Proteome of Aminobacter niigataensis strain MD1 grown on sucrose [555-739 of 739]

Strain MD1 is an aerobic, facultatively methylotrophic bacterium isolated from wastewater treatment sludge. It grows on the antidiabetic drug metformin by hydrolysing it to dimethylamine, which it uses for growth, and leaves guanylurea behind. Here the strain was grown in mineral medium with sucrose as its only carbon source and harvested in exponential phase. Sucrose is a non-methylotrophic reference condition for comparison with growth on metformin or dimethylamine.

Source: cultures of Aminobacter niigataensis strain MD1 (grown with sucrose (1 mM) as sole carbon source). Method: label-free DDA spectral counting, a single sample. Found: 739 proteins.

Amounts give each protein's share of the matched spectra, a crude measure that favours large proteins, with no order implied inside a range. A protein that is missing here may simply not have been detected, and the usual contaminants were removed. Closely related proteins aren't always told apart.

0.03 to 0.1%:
* Energy-coupling factor transporter ATP-binding protein EcfA2 (GGQ99_000005)
* Uncharacterized protein (GGQ99_000006)
* Flagellar biosynthesis protein FlgM (GGQ99_000176)
* L-serine dehydratase (GGQ99_000817)
* CBS domain-containing protein (GGQ99_001418)
* Cyclic beta-1,2-glucan synthetase (GGQ99_001715)
* PmbA protein (GGQ99_001756)
* Iron(III) transport system substrate-binding protein (GGQ99_002159)
* Propionyl-CoA synthetase (GGQ99_002279)
* Zn-dependent protease (GGQ99_002468)
* Uncharacterized protein (GGQ99_002852)
* Sugar lactone lactonase YvrE (GGQ99_003203)
* 2-dehydro-3-deoxyphosphogalactonate aldolase (GGQ99_003204)
* 3-methylcrotonyl-CoA carboxylase alpha subunit (GGQ99_003548)
* Acetyl-CoA C-acetyltransferase (GGQ99_003630)
* Acrylyl-CoA reductase (NADPH) (GGQ99_004019)
* Taurine transport system substrate-binding protein (GGQ99_004046)
* proton-translocating NAD(P)(+) transhydrogenase (GGQ99_004205)
* prephenate dehydratase (GGQ99_004397)
* Glyoxylate/hydroxypyruvate reductase A (GGQ99_004407)
* Enoyl-[acyl-carrier-protein] reductase (GGQ99_004440)
* Putrescine-binding periplasmic protein (GGQ99_004643)
* 3-oxoacyl-[acyl-carrier protein] reductase (GGQ99_005003)
* Beta-ketoadipyl-CoA thiolase (GGQ99_005028)
* Glutamine--fructose-6-phosphate aminotransferase [isomerizing] (glmS)
* DNA gyrase subunit A (gyrA)
* Ribosome maturation factor RimP (rimP)
* Ribulose-phosphate 3-epimerase (rpe)
* Chromosome partition protein Smc (smc)

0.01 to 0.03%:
* Succinate dehydrogenase iron-sulfur subunit (A0ABR6L4I4)
* Flagellar motility protein MotE (MotC chaperone) (A0ABR6L7Q1)
* AMP nucleosidase (amn)
* 3-phosphoshikimate 1-carboxyvinyltransferase (aroA)
* Chorismate synthase (aroC)
* ATP synthase epsilon chain (atpC)
* ATP synthase subunit delta (atpH)
* Coenzyme A biosynthesis bifunctional protein CoaBC (coaBC)
* Cell division coordinator CpoB (cpoB)
* Multifunctional fusion protein (cysC)
* 3'(2'),5'-bisphosphate nucleotidase CysQ (cysQ)
* Formate--tetrahydrofolate ligase (fhs)
* Membrane protein YgcG (GGQ99_000089)
* Cytochrome P450 (GGQ99_000247)
* General L-amino acid transport system substrate-binding protein (GGQ99_000345)
* Crotonobetainyl-CoA:carnitine CoA-transferase CaiB-like acyl-CoA transferase (GGQ99_000382)
* Methylenetetrahydrofolate reductase (GGQ99_000401)
* Protein SCO1/2 (GGQ99_000442)
* Probable periplasmic serine endoprotease DegP-like (GGQ99_000478)
* Phosphoserine phosphatase (GGQ99_000480)
* Acetolactate synthase small subunit (GGQ99_000488)
* NADH-quinone oxidoreductase subunit L (GGQ99_000552)
* Lipoprotein-releasing system permease protein (GGQ99_000560)
* Aminotransferase (GGQ99_000582)
* Acyl-CoA dehydrogenase (GGQ99_000648)
* Stress-induced morphogen (GGQ99_000695)
* Phasin family protein (GGQ99_000709)
* Phosphoglycolate phosphatase (GGQ99_000749)
* Acyl-CoA dehydrogenase (GGQ99_000806)
* Glycerophosphoryl diester phosphodiesterase (GGQ99_000835)
* Molybdopterin molybdenumtransferase (GGQ99_000865)
* Pyruvate dehydrogenase E1 component subunit beta (GGQ99_000883)
* Twin-arginine translocation pathway signal (GGQ99_000910)
* Uncharacterized protein YecE (DUF72 family) (GGQ99_000915)
* DeoR family glycerol-3-phosphate regulon repressor (GGQ99_000945)
* DsbA family dithiol-disulfide isomerase (GGQ99_001009)
* NADPH2:quinone reductase (GGQ99_001016)
* TatD DNase family protein (GGQ99_001069)
* Glycine/D-amino acid oxidase-like deaminating enzyme (GGQ99_001080)
* Transcriptional regulator (GGQ99_001136)
* Superfamily II DNA/RNA helicase (GGQ99_001159)
* Alanine dehydrogenase (GGQ99_001178)
* YcjX family protein (GGQ99_001195)
* Putative NAD(P)H nitroreductase (GGQ99_001223)
* NitT/TauT family transport system substrate-binding protein (GGQ99_001246)
* Protein PhnA (GGQ99_001250)
* Biotin carboxyl carrier protein of acetyl-CoA carboxylase (GGQ99_001406)
* Cysteine desulfurase (GGQ99_001500)
* Fe-S cluster assembly ATP-binding protein (GGQ99_001502)
* Delta-aminolevulinic acid dehydratase (GGQ99_001602)
* Spermidine/putrescine transport system substrate-binding protein (GGQ99_001643)
* DUF2093 domain-containing protein (GGQ99_001750)
* Damage-inducible protein DinB (GGQ99_001820)
* Lipoprotein (GGQ99_001823)
* Citramalate synthase (GGQ99_001880)
* CAF17 C-terminal domain-containing protein (GGQ99_001896)
* D-alanyl-D-alanine carboxypeptidase (GGQ99_002110)
* hydroxymethylpyrimidine kinase (GGQ99_002145)
* Copper chaperone (GGQ99_002171)
* Anti-sigma factor NepR domain-containing protein (GGQ99_002218)
* Phosphate-specific transport system accessory protein PhoU (GGQ99_002234)
* Cytoplasmic protein (GGQ99_002299)
* PIG3 family NAD(P)H quinone oxidoreductase (GGQ99_002308)
* Metal-dependent carboxypeptidase (GGQ99_002414)
* MotA/TolQ/ExbB proton channel domain-containing protein (GGQ99_002418)
* Inositol-1-monophosphatase (GGQ99_002420)
* Sel1 repeat family protein (GGQ99_002422)
* Thiamine transport system substrate-binding protein (GGQ99_002465)
* Thiamine transport system ATP-binding protein (GGQ99_002467)
* Branched-chain amino acid transport system permease protein (GGQ99_002505)
* Simple sugar transport system ATP-binding protein (GGQ99_002736)
* Hippurate hydrolase (GGQ99_002755)
* Lipopolysaccharide export system protein LptA (GGQ99_002818)
* Glucosamine--fructose-6-phosphate aminotransferase (Isomerizing) (GGQ99_002949)
* YCII-related domain-containing protein (GGQ99_002963)
* 3-phenylpropionate/trans-cinnamate dioxygenase ferredoxin reductase subunit (GGQ99_002965)
* Sugar/nucleoside kinase (Ribokinase family) (GGQ99_002986)
* Nucleotide-binding universal stress UspA family protein (GGQ99_003015)
* Two-component system response regulator RegA (GGQ99_003019)
* Succinate-semialdehyde dehydrogenase/glutarate-semialdehyde dehydrogenase (GGQ99_003058)
* Peptide/nickel transport system substrate-binding protein (GGQ99_003103)
* Cytochrome P450 (GGQ99_003111)
* Glutathione S-transferase (GGQ99_003186)
* 2-dehydro-3-deoxygalactonokinase (GGQ99_003205)
* Glycine/D-amino acid oxidase-like deaminating enzyme (GGQ99_003376)
* 2-keto-3-deoxy-L-fuconate dehydrogenase (GGQ99_003394)
* Uncharacterized protein (GGQ99_003479)
* 2-octaprenyl-6-methoxyphenol hydroxylase (GGQ99_003483)
* Phage tail protein (GGQ99_003505)
* Isovaleryl-CoA dehydrogenase, mitochondrial (GGQ99_003543)
* Two-component system OmpR family response regulator (GGQ99_003580)
* Transcriptional regulator (GGQ99_003613)
* Probable branched-chain-amino-acid aminotransferase (GGQ99_003621)
* Lipoprotein-anchoring transpeptidase ErfK/SrfK (GGQ99_003623)
* Oligopeptide transport system ATP-binding protein (GGQ99_003641)
* dTDP-4-amino-4,6-dideoxygalactose transaminase (GGQ99_003658)
* NCS1 family nucleobase:cation symporter-1 (GGQ99_003702)
* Multidrug efflux pump (GGQ99_003704)
* 2-haloacid dehalogenase (GGQ99_003711)
* Arsenate reductase (GGQ99_003799)
* Uncharacterized protein YndB with AHSA1/START domain (GGQ99_003804)
* Rhamnulose-1-phosphate aldolase/alcohol dehydrogenase (GGQ99_004137)
* DUF3445 domain-containing protein (GGQ99_004210)
* Thiamine pyrimidine synthase (GGQ99_004221)
* Acyl-[acyl-carrier-protein] dehydrogenase MbtN (GGQ99_004260)
* Uncharacterized protein (GGQ99_004272)
* DUF1508 domain-containing protein (GGQ99_004283)
* Dipeptide transport system permease protein (GGQ99_004292)
* phosphoglycolate phosphatase (GGQ99_004308)
* ATP-binding cassette subfamily B protein (GGQ99_004339)
* LLM family oxidoreductase (GGQ99_004385)
* Nucleoid-associated protein GGQ99_004391 (GGQ99_004391)
* Leucyl aminopeptidase (GGQ99_004410)
* Pilus assembly protein CpaE (GGQ99_004415)
* Arabinose-5-phosphate isomerase (GGQ99_004551)
* Amidase (GGQ99_004578)
* Flagellin (GGQ99_004608)
* Amidohydrolase 3 domain-containing protein (GGQ99_004638)
* Dehydrogenase (GGQ99_004721)
* Dipeptide transport system substrate-binding protein (GGQ99_004865)
* Glutamine amidotransferase (GGQ99_004890)
* aldehyde dehydrogenase (NAD(+)) (GGQ99_004946)
* Glutamine synthetase (GGQ99_004999)
* Porin (GGQ99_005044)
* Dihydropyrimidinase (GGQ99_005243)
* Enamine deaminase RidA (YjgF/YER057c/UK114 family) (GGQ99_005251)
* Bifunctional protein GlmU (glmU)
* Uroporphyrinogen decarboxylase (hemE)
* 1-(5-phosphoribosyl)-5-[(5-phosphoribosylamino)methylideneamino] imidazole-4-carboxamide isomerase (hisA)
* Histidinol dehydrogenase (hisD)
* Imidazole glycerol phosphate synthase subunit HisH (hisH)
* Histidine--tRNA ligase (hisS)
* Aminotransferase (HNQ97_000232)
* Diguanylate cyclase (GGDEF)-like protein (HNQ97_006023)
* Glutamine synthetase (HNQ97_006714)
* Histidine ammonia-lyase (hutH)
* 4-hydroxy-3-methylbut-2-en-1-yl diphosphate synthase (flavodoxin) (ispG)
* 3-deoxy-manno-octulosonate cytidylyltransferase (kdsB)
* Kynureninase (kynU)
* Lon protease (lon)
* Diaminopimelate decarboxylase (lysA)
* Methionine aminopeptidase (map)
* Probable septum site-determining protein MinC (minC)
* Peptide methionine sulfoxide reductase MsrA (msrA)
* UDP-N-acetylmuramoyl-tripeptide--D-alanyl-D-alanine ligase (murF)
* UDP-N-acetylglucosamine--N-acetylmuramyl-(pentapeptide) pyrophosphoryl-undecaprenol N-acetylglucosamine transferase (murG)
* Gamma-glutamyl phosphate reductase (proA)
* Phosphoribosylamine--glycine ligase (purD)
* Amidophosphoribosyltransferase (purF)
* Phosphoribosylformylglycinamidine cyclo-ligase (purM)
* Aspartate carbamoyltransferase (pyrB)
* Ribokinase (rbsK)
* 5'-nucleotidase SurE (surE)
* Queuine tRNA-ribosyltransferase (tgt)
* Tryptophan synthase alpha chain (trpA)
* ATP-binding protein Uup (uup)